RAPTOR1 (Regulatory-associated protein of TOR 1), Arabidopsis thaliana [Q93YQ1]

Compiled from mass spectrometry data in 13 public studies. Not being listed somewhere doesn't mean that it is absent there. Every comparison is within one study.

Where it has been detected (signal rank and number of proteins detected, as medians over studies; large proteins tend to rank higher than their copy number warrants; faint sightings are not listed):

* dry seed  no. 1200 of 2800 (1 study)
* seed  no. 2300 of 7800 (1 study)
* leaf epidermis (Arabidopsis thaliana with Fusarium graminearum)  no. 2100 of 3600 (1 study)
* seedling  no. 3600 of 5400 (4 studies, 1100 to 4100)
* root  no. 5000 of 7600 (3 studies, 1800 to 5500)
* whole plant  no. 6400 of 10000 (1 study)

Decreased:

* imbibed (48 h) vs after-ripened seeds, monosomal fraction [seeds of Arabidopsis thaliana accession Cvi-0]: 4.4× (n=3)

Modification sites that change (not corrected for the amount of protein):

* S916 phosphorylation (Q93YQ1): phosphate vs phosphate-starved [Arabidopsis thaliana suspension cell cultures]: quantified only in starved (n=4)
* T912 phosphorylation (Q93YQ1): phosphate vs phosphate-starved [Arabidopsis thaliana suspension cell cultures]: quantified only in starved (n=4)